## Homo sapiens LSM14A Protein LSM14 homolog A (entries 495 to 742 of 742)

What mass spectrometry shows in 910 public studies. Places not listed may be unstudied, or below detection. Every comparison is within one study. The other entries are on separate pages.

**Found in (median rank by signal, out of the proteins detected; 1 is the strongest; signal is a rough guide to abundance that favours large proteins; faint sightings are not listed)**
* vertebra bone marrow	#3200 of 5400 (1 study)
* entorhinal cortex	#3000 of 4800 (1 study)
* endometrium	#2700 of 4000 (1 study)
* LGG275 astrocytoma cells	#3100 of 5300 (1 study)
* MRC-5 cells	#3000 of 4700 (2 studies, 2100 to 3800)
* right atrium	#3100 of 5200 (2 studies, 3000 to 3200)
* urinary bladder	#2900 of 4600 (1 study)
* craniopharyngioma	#3200 of 5300 (1 study)
* astrocytes	#3300 of 5600 (1 study)
* adrenal gland	#3600 of 6900 (2 studies, 3400 to 3900)
* breast	#3600 of 6600 (2 studies, 2700 to 4400)
* pancreatic stroma	#3200 of 5300 (1 study)
* GAMG cells	#3700 of 7000 (2 studies, 3200 to 4200)
* ERα-CALUX cells	#3000 of 4700 (1 study)
* coronary artery smooth muscle cells	#2800 of 4000 (1 study)
* liver metastasis	#3700 of 7000 (1 study)
* EGI-1 cells	#3400 of 5800 (1 study)
* PEO1 cells	#3600 of 6300 (1 study)
* SK-N-SH cells (Homo sapiens with Severe acute respiratory syndrome coronavirus 2)	#3100 of 4600 (1 study)
* blood neutrophils	#3000 of 4500 (3 studies, 1800 to 3100)
* giant cell tumor of bone cells	#3800 of 7000 (1 study)
* astrocytes (Homo sapiens with Severe acute respiratory syndrome coronavirus 2)	#3400 of 5600 (1 study)
* LS1034 cells	#4000 of 7900 (1 study)
* HPAF-II cells	#3200 of 4900 (1 study)
* osteoblasts	#3800 of 7100 (1 study)
* LM2 cells	#3900 of 7400 (1 study)
* Capan-2 cells	#3200 of 4900 (1 study)
* astrocytes (Homo sapiens with Human immunodeficiency virus 1 with Severe acute respiratory syndrome coronavirus 2)	#3400 of 5600 (1 study)
* neutrophils	#3200 of 5000 (1 study)
* ES-2 cells	#3200 of 4800 (1 study)
* primary hepatocytes	#3400 of 5400 (2 studies, 3100 to 3700)
* kidney tubules	#3300 of 5000 (1 study)
* Ewing sarcoma xenograft tumors (Homo sapiens with Mus musculus)	#3500 of 5600 (1 study)
* Hep3B2.1-7 cells	#3800 of 6600 (1 study)
* pleura	#3500 of 5500 (1 study)
* white matter	#3900 of 6900 (1 study)
* CA1 region of hippocampus	#3500 of 5300 (1 study)
* SW1463 cells	#4400 of 8600 (1 study)
* KYSE-270 cells	#4400 of 8300 (1 study)
* urothelial cells (Homo sapiens with BK polyomavirus)	#4200 of 7500 (1 study)
* MRC-5 cells (Homo sapiens with Simian adenovirus Y25 with Severe acute respiratory syndrome coronavirus 2)	#3700 of 5900 (1 study)
* kidney cortex	#3800 of 6200 (1 study)
* urothelial cells	#4200 of 7500 (1 study)
* OV231 cells	#4200 of 7200 (1 study)
* kidney tubulointerstitium	#4100 of 6800 (1 study)
* HEK293T cells (Homo sapiens with Severe acute respiratory syndrome coronavirus 2)	#3600 of 5200 (1 study)
* A375R cells	#3700 of 5600 (1 study)
* MCF7 and T47D cells	#4300 of 7400 (1 study)
* left ventricle	#3900 of 6100 (2 studies, 3000 to 4800)
* KM12C cells	#4100 of 6800 (1 study)
* monocyte-derived macrophages	#3900 of 5800 (3 studies, 3700 to 4400)
* VL-17A cells	#4000 of 6100 (1 study)
* interventricular septum	#3800 of 5400 (1 study)
* mesangial cells	#4500 of 6800 (1 study)
* SNU-423 cells	#4500 of 6600 (1 study)
* prefrontal cortex	#5100 of 8500 (1 study)
* iPSC-derived macrophages	#5300 of 9100 (1 study)
* placenta barrier model	#4700 of 7000 (1 study)
* renal proximal tubular epithelial cells	#5000 of 7500 (1 study)
* renal proximal tubular epithelial cells (Homo sapiens with BK polyomavirus)	#5100 of 7500 (1 study)

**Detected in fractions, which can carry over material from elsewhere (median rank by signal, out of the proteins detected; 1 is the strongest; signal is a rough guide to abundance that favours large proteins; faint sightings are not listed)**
* HEK293 cells, exported nanoparticle-condensate complexes	#53 of 2500 (1 study)
* virions (Zaire ebolavirus with Homo sapiens)	#200 of 3300 (1 study)
* naive pluripotent stem cells, chromatin	#1500 of 5600 (1 study)
* Huh7 cells, cytoplasm	#1600 of 5700 (1 study)

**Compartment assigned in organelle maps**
* nucleus (UniProt gives cytoplasm and p-body)	U2OS cells, THP-1 cells

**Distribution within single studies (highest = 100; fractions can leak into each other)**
* haematopoietic and lymphoid cancer cell lines 100, stomach cancer cell lines 62, large intestine cancer cell lines 59, endometrium cancer cell lines 59, down to pleura cancer cell lines 31
* HCC1599 cells 100, MDA-MB-453 cells 78, HCC1937 cells 78, MDA-MB-468 cells 73, down to MDA-MB-231 cells 51
* SET-2 cells 100, KG-1a cells 82, UT-7 cells 68, MV4-11 cells 67, down to HL-60 cells 27
* P12-ICHIKAWA cells 100, REH cells 64, TANOUE cells 62, COG-LL-317 cells 60, down to COG-LL-355h cells 23
* COR-L24 cells 100, TT cells 76, SU.86.86 cells 56, KYSE-270 cells 30
* SNU-182 cells 100, HLF cells 82, Huh7 cells 78, Hep3B cells 71, down to PLC/PRF/5 cells 40
* BLM cells 100, SK-MEL-147 cells 93, MCF7 cells 87, K562 cells 78, down to SK-MEL-2 cells 43
* SW1990 cells 100, Panc 10.05 cells 60, PANC-1 cells 50, AsPC-1 cells 49, down to HPAC cells 20
* A549 cells 100, HEK293 cells 69, MCF7 cells 48, U2OS cells 45, down to RKO cells 13
* OVSAHO cells 100, NIH:OVCAR-3 cells 95, KURAMOCHI cells 92, CaOV3 cells 91, down to ES-2 cells 31

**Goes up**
* bone marrow (immature) reticulocytes vs circulating reticulocytes, in human bone marrow reticulocytes vs human circulating reticulocytes isolated from peripheral blood: 5.4-fold (n=4)
* RS-35d (20 µM, 24 h) vs DMSO vehicle, in human BxPC-3 pancreatic ductal adenocarcinoma cells: 15-fold (n=3)
* 3D culture vs 2D culture, in human C3A hepatocellular carcinoma cells: 2.2-fold (n=3)
* SARS-CoV-2 infection (24 h) vs mock, in human Calu-3 cells: 1.4-fold (n=3)
* day 25 vs day 0 of differentiation, in human cerebral organoids derived from stem cells: 1.3-fold (n=4)
* day 43 vs day 0 of differentiation, in human cerebral organoids derived from stem cells: 1.5-fold (n=4)
* day 70 vs day 0 of differentiation, in human cerebral organoids derived from stem cells: 1.4-fold (n=4)
* colorectal cancer tumor vs adjacent normal tissue, in colon tissue from colorectal cancer patients: 1.6-fold (n=45)
* Httex1 72Q vs Httex1 16Q, in urea-soluble insoluble fraction of human HEK293 cells transfected with huntingtin exon 1 constructs: 30-fold (n=3)
* Httex1 72Q-GFP vs GFP alone, in urea-soluble insoluble fraction of human HEK293 cells transfected with huntingtin exon 1 constructs: 56-fold (n=3)
* HNF4A DNA-binding domain deletion vs wild type, at day 16, in immature hepatocytes (day 16 of differentiation) derived from human embryonic stem cells: 1.5-fold (n=4)
* JC polyomavirus infection (day 14) vs mock infection, in small extracellular vesicles from the supernatant of human iPSC-derived astrocytes: 1.6-fold (n=4)
* JC polyomavirus infection (day 21) vs mock infection, in small extracellular vesicles from the supernatant of human iPSC-derived astrocytes: 1.8-fold (n=4)
* TGF-β1 (72 h) vs untreated, in culture medium of human kidney PDGFRβ+ mesenchymal cells: 1.5-fold (n=3)
* differentiation day 3 (72 h) vs proliferating myoblasts (day -1), in immortalized human KM155C25 skeletal muscle satellite cells: 1.5-fold (n=3)
* differentiation day 4 (96 h) vs proliferating myoblasts (day -1), in immortalized human KM155C25 skeletal muscle satellite cells: 1.6-fold (n=3)
* hepatocellular carcinoma tumor vs adjacent non-tumor tissue, in liver tissue from patients with hepatocellular carcinoma: 1.8-fold (n=124)
* lymphocyte-rich hepatocellular carcinoma vs adjacent normal tissue, in formalin-fixed paraffin-embedded liver tissue from patients with hepatocellular carcinoma: 1.7-fold (n=13)
* large cell neuroendocrine carcinoma vs adenocarcinoma, in early-stage non-small cell lung cancer tumours: 1.3-fold (n=10)
* NEDD4 siRNA knockdown vs control siRNA, in human MDA-MB-231 breast cancer cells: 1.6-fold (n=3)
* wild-type COX4I1 cDNA vs empty vector, in mitochondria isolated from COX4I1-knockout human MOLM-13 leukemia cells: 1.5-fold (n=3)
* 5 uM brequinar (7 days) vs DMSO, in human PaTu-8902 pancreatic cancer cells: 1.7-fold (n=3)
* long-term zinc treatment vs untreated, in human PC-3 prostate cancer cells: 1.8-fold (n=3)
* Semliki Forest virus infection vs mock, in human THP-1 cells: 1.6-fold (n=4)
* H2O2 (5 min) vs untreated, in chromatin fraction of human U2OS cells: 2.4-fold (n=4)
* H2O2 (20 min) vs untreated, in chromatin fraction of human U2OS cells: 3.3-fold (n=4)
* H2O2 (60 min) vs untreated, in chromatin fraction of human U2OS cells: 2.6-fold (n=4)

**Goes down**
* actinomycin D + nutlin-3a vs untreated, in human A549 lung carcinoma cells (lysate): 2-fold (n=3)
* prototypic OROV BeAn infection vs mock, in brain organoids derived from human induced pluripotent stem cells: 2.6-fold (n=3)
* novel reassortant OROV infection vs mock, in brain organoids derived from human induced pluripotent stem cells: 2.8-fold (n=3)
* neurons vs neural progenitor cells, in cortical neurons differentiated from human induced pluripotent stem cells vs neural progenitor cells differentiated from human induced pluripotent stem cells: 2.1-fold (n=6)
* cortical organoids (IDMA medium) vs undifferentiated iPSCs, in 10-week cortical organoids differentiated from human induced pluripotent stem cells vs human induced pluripotent stem cells (UCLiOO017-A-1 line): 1.6-fold (n=3)
* cortical organoids (BrainPhys medium) vs undifferentiated iPSCs, in 10-week cortical organoids differentiated from human induced pluripotent stem cells vs human induced pluripotent stem cells (UCLiOO017-A-1 line): 3.7-fold (n=3)
* conversion into adipocyte-like cells vs non-converted fibroblasts, in normal human dermal fibroblasts cultured in vitro: 2.3-fold (n=6)
* HSV-1 infection 36 h vs 0 h, in human gingival fibroblasts cultured in vitro: 1.8-fold (n=3)
* HSV-1 infection 48 h vs 0 h, in human gingival fibroblasts cultured in vitro: 2.2-fold (n=3)
* HSV-1 infection 72 h vs 0 h, in human gingival fibroblasts cultured in vitro: 2.2-fold (n=3)
* AAV5 triple transfection (72 h) vs mock transfection, in human FreeStyle 293-F (HEK293) suspension cells: 1.9-fold (n=3)
* MG132 vs DMSO in cysteine-free medium, in human HEK293T cells: 1.6-fold (n=4)
* 14 days on 3D PDMS scaffolds vs day 0, in CD34-positive hematopoietic stem cells from mobilized peripheral blood of healthy donors, expanded in vitro: 1.5-fold (n=4)
* day 12 of hepatogenic differentiation vs day 0 undifferentiated, in human induced pluripotent stem cells undergoing hepatogenic differentiation: 2.9-fold (n=4)
* day 12 of HC3X differentiation vs day 0 undifferentiated, in human induced pluripotent stem cells undergoing hepatogenic differentiation: 4.2-fold (n=4)
* day 20 of HC3X differentiation vs day 0 undifferentiated, in human induced pluripotent stem cells undergoing hepatogenic differentiation: 6.1-fold (n=4)
* ionizing radiation-induced senescence vs proliferating cells, in human hTERT RPE-1 retinal pigment epithelial cells: 1.7-fold (n=4)
* induced hepatocytes vs iPSCs, both control, in induced hepatocytes differentiated from human iPSCs in culture vs human induced pluripotent stem cells: 2.3-fold (n=5)
* Ngn2-induced neurons (18 days) vs hiPSCs, in human hiPSC-derived Ngn2-induced neurons vs human hiPSCs: 1.9-fold (n=2)
* 9 days of differentiation vs undifferentiated iPSCs, in human iPSC-derived NGN2-induced glial-free excitatory neurons (igNeurons) differentiated from iPSCs: 2.1-fold (n=3)
* day 40 neurons vs undifferentiated iPSCs, in human iPSC-derived NGN2-induced glial-free excitatory neurons (igNeurons) differentiated from iPSCs: 2.7-fold (n=3)
* day 7 of neuronal differentiation vs undifferentiated iPSCs, in human KOLF2.1J iPSCs differentiated into neurons in culture: 1.8-fold (n=5)
* day 10 of neuronal differentiation vs undifferentiated iPSCs, in human KOLF2.1J iPSCs differentiated into neurons in culture: 1.9-fold (n=5)
* day 14 of neuronal differentiation vs undifferentiated iPSCs, in human KOLF2.1J iPSCs differentiated into neurons in culture: 2.2-fold (n=5)
* day 21 of neuronal differentiation vs undifferentiated iPSCs, in human KOLF2.1J iPSCs differentiated into neurons in culture: 1.6-fold (n=5)
* day 28 of neuronal differentiation vs undifferentiated iPSCs, in human KOLF2.1J iPSCs differentiated into neurons in culture: 1.6-fold (n=5)
* day 5 vs day 0 of doxycycline-induced NGN3 differentiation, in human NGN3-inducible iPSC-derived neurons (NGN3m line) differentiated in culture: 2-fold (n=3)
* H1N1 (MOI 5, 5 days) vs mock infection, in human iPSC-derived (KOLF2.1J) neurons differentiated for 21 days: 1.8-fold (n=3)
* day 7 of differentiation vs day 0 iPSCs, in human Ff-I01 iPSCs differentiated into hepatocyte-like cells in 2D culture: 1.8-fold (n=3)
* day 9 of differentiation vs day 0 iPSCs, in human Ff-I01 iPSCs differentiated into hepatocyte-like cells in 2D culture: 1.4-fold (n=3)
* day 11 of differentiation vs day 0 iPSCs, in human Ff-I01 iPSCs differentiated into hepatocyte-like cells in 2D culture: 1.3-fold (n=3)
* day 13 of differentiation vs day 0 iPSCs, in human Ff-I01 iPSCs differentiated into hepatocyte-like cells in 2D culture: 1.9-fold (n=3); this study has 2 more such comparisons
* RUNX1 depletion vs control, in RNA-crosslinked protein interphase (OOPS) from human KU812 cells: 1.8-fold (n=3)
* palbociclib (7 days) vs DMSO, in serum-containing medium, in human MDA-MB-231 breast cancer cells: 1.8-fold (n=2)
* palbociclib (7 days) vs DMSO, serum-free medium for the last 24 h, in human MDA-MB-231 breast cancer cells: 1.7-fold (n=3)
* radioresistant vs parental (radiosensitive), in human MDA-MB-231 triple-negative breast cancer cells: 1.8-fold (n=3)
* BCL2 inhibitor (72 h) vs DMSO, in human high-grade serous ovarian cancer cells: 3.8-fold (n=3)
* day 59 duct-like organoids vs day 13 pancreatic progenitors, in pancreatic cells differentiated in vitro from human embryonic stem cell line HUES8: 1.3-fold (n=3)
* PC3 prostate cancer cells vs benign RWPE-1 cells, both in MEM, in human PC3 prostate cancer cells vs human RWPE-1 benign prostate epithelial cells: 1.7-fold (n=3)
* palbociclib alone (enlarged) vs palbociclib plus Torin1 for 6 days, in human RPE1 cells arrested in G1 with palbociclib: 1.3-fold (n=3)
* enlarged cells vs contact-inhibited cells, both in palbociclib for 6 days, in human RPE1 cells arrested in G1 with palbociclib: 1.4-fold (n=3)
* retinoic acid then retinoic acid plus TPA in 3% FBS for 6 days vs undifferentiated, in human SH-SY5Y neuroblastoma cells: 1.6-fold (n=3)
* SW620 vs SW480 cells, in human SW620 colorectal adenocarcinoma cells vs human SW480 colorectal adenocarcinoma cells: 1.4-fold (n=3)
* TBXT-inhibiting DARPin D4 vs control DARPin E3_5, both with non-targeting sgRNA, in human UM-Chor1 chordoma cells expressing Cas9: 1.6-fold (n=3)
* etoposide-resistant WERI-ETOR vs parental WERI-RB1, in human WERI-RB1 retinoblastoma cells: 1.7-fold (n=5)

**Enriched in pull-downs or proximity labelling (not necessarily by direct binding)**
* LNA phosphorothioate SSO pull-down vs beads alone, in streptavidin bead pull-downs from lysates of differentiated human KM571 muscle cells: quantified only in LNA SSO (n=3)
* 2'MOE phosphorothioate SSO pull-down vs beads alone, in streptavidin bead pull-downs from lysates of differentiated human KM571 muscle cells: quantified only in 2'MOE SSO (n=3)
* tcDNA phosphorothioate SSO pull-down vs beads alone, in streptavidin bead pull-downs from lysates of differentiated human KM571 muscle cells: quantified only in tcDNA SSO (n=3)
* tcDNA TSB-C1 pull-down vs beads alone, in streptavidin bead pull-downs from lysates of differentiated human KM571 muscle cells: quantified only in tcDNA TSB-C1 (n=3)
* tcDNA TSB-T3 pull-down vs beads alone, in streptavidin bead pull-downs from lysates of differentiated human KM571 muscle cells: quantified only in tcDNA TSB-T3 (n=3)
* FLAG-TurboID-UPF1 vs FLAG-TurboID alone, in SMG7 knockout cells, in streptavidin pull-downs of biotinylated proteins from human Flp-In T-REx 293 cells expressing FLAG-TurboID constructs: quantified only in UPF1 SMG7 KO (n=3)
* FLAG-TurboID-UPF1 vs FLAG-TurboID alone, in SMG7 knockout cells with SMG5 knockdown, in streptavidin pull-downs of biotinylated proteins from human Flp-In T-REx 293 cells expressing FLAG-TurboID constructs: 2-fold (n=3)
* BirA-ADAR1 p150 vs BirA-GFP, untreated, in BioID proximity-labeling pull-downs from human Flp-In T-REx 293 cells: 4.9-fold (n=3)
* BirA-ADAR1 p150 vs BirA-GFP, both interferon alpha 2a treated, in BioID proximity-labeling pull-downs from human Flp-In T-REx 293 cells: 6.1-fold (n=3)
* BirA-ADAR1 p150 vs BirA-GFP, both poly(I:C) treated, in BioID proximity-labeling pull-downs from human Flp-In T-REx 293 cells: 5.5-fold (n=3)
* BirA-ADAR1 p150 EAA mutant vs BirA-GFP, both interferon alpha 2a treated, in BioID proximity-labeling pull-downs from human Flp-In T-REx 293 cells: 5-fold (n=3)
* BirA-ADAR1 p150 EAA mutant vs BirA-GFP, both poly(I:C) treated, in BioID proximity-labeling pull-downs from human Flp-In T-REx 293 cells: 4.1-fold (n=3)
* RNA1.2 sense probe vs antisense probe, in lncRNA RAP-MS pull-downs from human foreskin fibroblasts lytically infected with HCMV Toledo: quantified only in RNA1.2 sense (n=2)
* RNA4.9 sense probe vs antisense probe, in lncRNA RAP-MS pull-downs from human foreskin fibroblasts lytically infected with HCMV Toledo: quantified only in RNA4.9 sense (n=2)
* GSK3B pull-down vs mouse IgG, both DMSO 30 min, in immunoprecipitates from human HCT116 cells: 8-fold (n=4)
* UV crosslinked vs non-crosslinked, in poly(A) RNA-bound proteins from mitochondria isolated from 4-thiouridine-labelled human HEK293e cells: 21-fold (n=6)
* SH-SZT2 pull-down (starved) vs SH-GFP pull-down, in anti-Strep pull-downs from human HEK293 Flp-In T-REx cells inducibly expressing SH-tagged bait: 110-fold (n=6)
* TurboID-UPF3B wild type vs TurboID control, in proximity-labelled proteins in human Flp-In T-REx 293 UPF3B knockout cells: quantified only in UPF3B wild type (n=3)
* wild-type TTP-APEX2 pull-down vs GFP-APEX2 pull-down, in streptavidin pull-downs of APEX2-labelled proteins from human HEK293 cells expressing APEX2-fused constructs: 6.7-fold (n=3)
* YAP1 antibody IP in parental cells vs YAP1 antibody IP in YAP1 knockout cells, in endogenous immunopurifications from human HEK293A cells: 2.6-fold (n=3)
* ASH2L IP vs IgG control IP, in endogenous immunoprecipitations from human HEK293T cells: quantified only in ASH2L IP (n=3)
* RBBP5 IP vs IgG control IP, in endogenous immunoprecipitations from human HEK293T cells: quantified only in RBBP5 IP (n=3)
* SETD1A IP vs IgG control IP, in endogenous immunoprecipitations from human HEK293T cells: quantified only in SETD1A IP (n=3)
* APEX2-SEC23B vs APEX2 alone, in parental cells, in human 293T cells expressing APEX2 alone or APEX2-tagged ER exit site components: 2.3-fold (n=4)
* APEX2-HspB2 with equimolar HspB3 vs APEX2-NLS control, in streptavidin pull-downs of biotinylated proteins from human HEK293T cells: 2.6-fold (n=2)
* wild-type TTP-APEX2 pull-down vs GFP-APEX2 control, in streptavidin pull-downs of APEX2-labelled proteins from doxycycline-induced human HEK293T cells expressing APEX2 fusion constructs: 7.4-fold (n=3)
* wild-type ZFP36L1-APEX2 pull-down vs GFP-APEX2 control, in streptavidin pull-downs of APEX2-labelled proteins from human HEK293T cells expressing APEX2 fusion constructs: 2.9-fold (n=3)
* K1 anti-dsRNA antibody pull-down vs control, after RNase T1 treatment, in anti-dsRNA antibody pull-downs from RNase T1-treated human HEK293T cell lysate: 3.8-fold (n=4)
* probe BG135 pull-down vs control beads, in streptavidin bead pull-downs from lysate of human INA-6 myeloma cells: 2.8-fold (n=3)
* probe BG137 pull-down vs control beads, in streptavidin bead pull-downs from lysate of human INA-6 myeloma cells: 6.9-fold (n=3)
* probe BG138 pull-down vs control beads, in streptavidin bead pull-downs from lysate of human INA-6 myeloma cells: 3.2-fold (n=3)
* wild-type FUS-eGFP pull-down vs untargeted control pull-down, in anti-GFP pull-downs from human iPSC-derived neurons: 16-fold (n=3)
* P525L FUS-eGFP pull-down vs untargeted control pull-down, in anti-GFP pull-downs from human iPSC-derived neurons: 10-fold (n=3)
* 1 µM XO44 probe vs no probe (DMSO only), in XO44 probe pull-downs from human MV4-11 cells: quantified only in Probe only (n=2)
* anti-BOLL pull-down vs IgG control pull-down, in immunoprecipitates from oocyte-like cells differentiated from human H9 embryonic stem cells with BMP4 and BOLL overexpression: quantified only in anti-BOLL (n=2)
* poly(I:C) vs poly(C), in nucleic acid affinity pull-downs from lysates of human THP-1 cells: 3.3-fold (n=4)
* G3BP1-APEX vs NES-APEX pull-down, both with DMSO and arsenate stress, in streptavidin pull-downs of APEX-biotinylated proteins from tetracycline-induced human U2OS cells under sodium arsenate stress: 2-fold (n=3)
* G3BP1-APEX vs NES-APEX pull-down, both with QUMA-1 and arsenate stress, in streptavidin pull-downs of APEX-biotinylated proteins from tetracycline-induced human U2OS cells under sodium arsenate stress: 5.6-fold (n=4)
* MX2-TurboID fusion vs TurboID released from MX2 (T2A control), no interferon, in streptavidin pull-downs of biotinylated proteins from human U87-MG cells expressing doxycycline-induced MX2 constructs with TurboID: 9.3-fold (n=4)
* MX2-TurboID fusion vs TurboID released from MX2 (T2A control), both infected with HSV-1, in streptavidin pull-downs of biotinylated proteins from human U87-MG cells expressing doxycycline-induced MX2 constructs with TurboID: 9.4-fold (n=4)
* FRS2-APEX2 pull-down vs FRS2-mNeonGreen no-APEX control, in serum-free medium, in streptavidin pull-downs of biotin-phenol-labeled proteins from human UW228 medulloblastoma cells expressing FRS2 fusions: quantified only in APEX2 serum-free (n=3)

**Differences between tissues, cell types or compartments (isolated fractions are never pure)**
* nucleus vs cytoplasm in mock-infected cells, in Homo sapiens cultured cells: 2.2-fold lower (n=4)
* foreskin fibroblasts vs H9 embryonic stem cells, in Homo sapiens: 1.4-fold lower (n=3)
* foreskin fibroblasts vs HS980 embryonic stem cells, in Homo sapiens: 1.3-fold lower (n=3)
* 30,000 g pellet vs 10,000 g pellet, in extracellular vesicles from conditioned medium of human Jurkat cells: 2.5-fold lower (n=3)
* monocytes vs CD8+ T cells, in Homo sapiens: 1.7-fold lower (n=4)
* PC3 vs 22RV1 cells, both vehicle controls in full medium, in Homo sapiens: 2.7-fold lower (n=2)

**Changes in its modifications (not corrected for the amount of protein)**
* K174 acetylation (Q8ND56): KANSL2 knockout vs wild type, in human JJN3 multiple myeloma cells: 1.3-fold lower (n=4)
* S178 phosphorylation (Q8ND56): hypoxia and glucose deprivation vs normoxia and glucose-replete, in human 5637 bladder cancer cells: 1.9-fold higher (n=3)
* S178 phosphorylation (Q8ND56): CT45 siRNA vs control siRNA, untreated, in human 59M ovarian cancer cells: 2.4-fold higher (n=4)
* S178 phosphorylation (Q8ND56): HBSS starvation (1 h) vs fed DMEM, in human A549 cells: 3.1-fold higher (n=6)
* S178 phosphorylation (Q8ND56): Salmonella infection (30 min) vs uninfected, in human HCT116 cells: 3-fold higher (n=3)
* S178 phosphorylation (Q8ND56): Salmonella infection (2 h) vs uninfected, in human HCT116 cells: 2.4-fold higher (n=3)
* S178 phosphorylation (Q8ND56): monkeypox virus infection (12 h) vs mock, in human foreskin fibroblast HFF-1 cells: 3.1-fold higher (n=5)
* S178 phosphorylation (Q8ND56): monkeypox virus infection (24 h) vs mock, in human foreskin fibroblast HFF-1 cells: 2.2-fold higher (n=5)
* S178 phosphorylation (Q8ND56): activation for 18 h vs unstimulated, in human Jurkat T cells: 3.4-fold lower (n=3)
* S178 phosphorylation (Q8ND56): 10% serum (10 min) vs untreated, in human ML-1 cells: 1.8-fold higher (n=4)
* S178 phosphorylation (Q8ND56): cisplatin for 24 h vs untreated, V5 control cells, in human OVCAR5 ovarian cancer cells: 1.8-fold higher (n=4)
* S178 phosphorylation (Q8ND56): cisplatin for 24 h vs untreated, V5-CT45 cells, in human OVCAR5 ovarian cancer cells: 2.1-fold higher (n=4)
* S178 phosphorylation (Q8ND56): vvDD-IL2 vaccinia virus infection vs mock, in human PANC-1 pancreatic carcinoma cells: 1.8-fold higher (n=4)
* S178 phosphorylation (Q8ND56): 2 µM rosiglitazone vs solvent control, in differentiated human SGBS adipocytes at day 12: quantified only in solvent (n=4)
* S178 phosphorylation (Q8ND56): differentiated adipocytes (solvent) vs preadipocytes, in differentiated human SGBS adipocytes at day 12 vs human SGBS preadipocytes: 2-fold lower (n=4)
* S178 phosphorylation (Q8ND56): SCF (8 min) vs untreated, in human skin-derived mast cells cultured from skin: 5.6-fold higher (n=3)
* S178 phosphorylation (Q8ND56): lipid-tethered Siglec-9 glycopolypeptide vs vehicle, both with LPS for 5 min, in CMAS knockout THP-1 macrophages stimulated with LPS: 2-fold higher (n=3)
* S178 phosphorylation (Q8ND56): 10 µM L41 (72 h) vs untreated, in human U251 glioblastoma cells: 1.9-fold lower (n=4)
* S182 phosphorylation (Q8ND56): Salmonella infection (30 min) vs uninfected, in human HCT116 cells: 3.1-fold lower (n=3)
* S182 phosphorylation (Q8ND56): Salmonella infection for 2 h vs 30 min, in human HCT116 cells: 1.9-fold higher (n=3)
* S182 phosphorylation (Q8ND56): USP7 inhibitor (4 h) vs untreated, in human retinal pigment epithelial cells: 1.7-fold lower (n=2)
* S182 phosphorylation (Q8ND56): okadaic acid vs untreated, in human retinal pigment epithelial cells: 1.6-fold lower (n=3)
* S182 phosphorylation (Q8ND56): 4 days vs 0 min of differentiation, in human pluripotent stem cells differentiating into cerebral organoids: 1.3-fold higher (n=4)
* S182 phosphorylation (Q8ND56): 8 days vs 0 min of differentiation, in human pluripotent stem cells differentiating into cerebral organoids: 1.4-fold higher (n=4)
* S182 phosphorylation (Q8ND56): lipid-tethered Siglec-9 glycopolypeptide vs vehicle, both with LPS for 5 min, in CMAS knockout THP-1 macrophages stimulated with LPS: 1.6-fold lower (n=3)
* S183 phosphorylation (Q8ND56): CT45 siRNA vs control siRNA, untreated, in human 59M ovarian cancer cells: 2.2-fold higher (n=4)
* S183 phosphorylation (Q8ND56): CRP-XL (10 µg/ml, 5 min) vs resting, in washed blood platelets from healthy adult volunteers: 1.6-fold lower (n=5)
* S183 phosphorylation (Q8ND56): Salmonella infection (30 min) vs uninfected, in human HCT116 cells: 3.4-fold lower (n=3)
* S183 phosphorylation (Q8ND56): Salmonella infection for 2 h vs 30 min, in human HCT116 cells: 2.1-fold higher (n=3)
* S183 phosphorylation (Q8ND56): monkeypox virus infection (12 h) vs mock, in human foreskin fibroblast HFF-1 cells: 2-fold higher (n=5)
* S183 phosphorylation (Q8ND56): monkeypox virus infection (24 h) vs mock, in human foreskin fibroblast HFF-1 cells: 1.8-fold higher (n=5)
* S183 phosphorylation (Q8ND56): cisplatin for 24 h vs untreated, V5 control cells, in human OVCAR5 ovarian cancer cells: 1.7-fold higher (n=4)
* S183 phosphorylation (Q8ND56): okadaic acid vs untreated, in human retinal pigment epithelial cells: 1.3-fold lower (n=3)
* S183 phosphorylation (Q8ND56): 8 days vs 0 min of differentiation, in human pluripotent stem cells differentiating into cerebral organoids: 1.4-fold higher (n=4)
* S192 phosphorylation (Q8ND56): cardiac progenitor cell EVs (30 min) vs PBS, in human HMEC-1 microvascular endothelial cells: 2.2-fold higher (n=3)
* S192 phosphorylation (Q8ND56): calcium ionophore-derived EVs (30 min) vs PBS, in human HMEC-1 microvascular endothelial cells: 1.8-fold lower (n=3)
* S192 phosphorylation (Q8ND56): activation for 15 min vs unstimulated, in human Jurkat T cells: 3.6-fold higher (n=3)
* S192 phosphorylation (Q8ND56): activation for 6 h vs unstimulated, in human Jurkat T cells: 5-fold higher (n=3)
* S192 phosphorylation (Q8ND56): activation for 18 h vs unstimulated, in human Jurkat T cells: 3.2-fold higher (n=3)
* S192 phosphorylation (Q8ND56): 2 µM rosiglitazone vs solvent control, in differentiated human SGBS adipocytes at day 12: 4.4-fold higher (n=4)
* S192 phosphorylation (Q8ND56): differentiated adipocytes (solvent) vs preadipocytes, in differentiated human SGBS adipocytes at day 12 vs human SGBS preadipocytes: 5.4-fold lower (n=4)
* S192 phosphorylation (Q8ND56): LB-100 (4 µM, 12 h) vs untreated, in human SW-480 colorectal adenocarcinoma cells: 1.7-fold lower (n=4)
* S216 phosphorylation (Q8ND56): CRP-XL (10 µg/ml, 5 min) vs resting, in washed blood platelets from healthy adult volunteers: 1.5-fold lower (n=5)
* S216 phosphorylation (Q8ND56): okadaic acid vs untreated, in human retinal pigment epithelial cells: 1.5-fold lower (n=3)
* S216 phosphorylation (Q8ND56): SCF (30 min) vs untreated, in human skin-derived mast cells cultured from skin: 2.3-fold lower (n=3)
* S216 phosphorylation (Q8ND56): SCF (30 min) vs untreated, in human skin-derived mast cells cultured from foreskin tissue: 2.3-fold lower (n=3)
* S216 phosphorylation (Q8ND56): 8 days vs 0 min of differentiation, in human pluripotent stem cells differentiating into cerebral organoids: 1.3-fold higher (n=4)
* S227 phosphorylation (Q8ND56): vvDD-IL2 vaccinia virus infection vs mock, in human PANC-1 pancreatic carcinoma cells: 1.7-fold higher (n=4)
* S347 phosphorylation (Q8ND56): vvDD-IL2 vaccinia virus infection vs mock, in human PANC-1 pancreatic carcinoma cells: 1.5-fold higher (n=4)
* S374 phosphorylation (Q8ND56): 10% serum (10 min) vs untreated, in human cardiac myocytes (HCM) in culture: 5.4-fold lower (n=4)
* T194 phosphorylation (Q8ND56): 10% serum (10 min) vs untreated, in human MIA PaCa-2 cells: 8.3-fold lower (n=4)
* T194 phosphorylation (Q8ND56): 2 µM rosiglitazone vs solvent control, in differentiated human SGBS adipocytes at day 12: 4.8-fold higher (n=4)
* T194 phosphorylation (Q8ND56): differentiated adipocytes (solvent) vs preadipocytes, in differentiated human SGBS adipocytes at day 12 vs human SGBS preadipocytes: 6.1-fold lower (n=4)